Mitochondrial tRNA translation optimization 1 (MTO1), Chlorocebus sabaeus

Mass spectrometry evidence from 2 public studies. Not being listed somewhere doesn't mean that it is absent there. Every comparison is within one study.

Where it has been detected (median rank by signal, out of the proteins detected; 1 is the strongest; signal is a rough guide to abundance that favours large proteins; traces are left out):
- COS-7 cells — rank 4300 of 7900 (1 study)
- Vero E6 cells — rank 3800 of 6100 (1 study)
- Vero E6 cells (Chlorocebus sabaeus with Severe acute respiratory syndrome coronavirus 2) — rank 4000 of 6100 (1 study)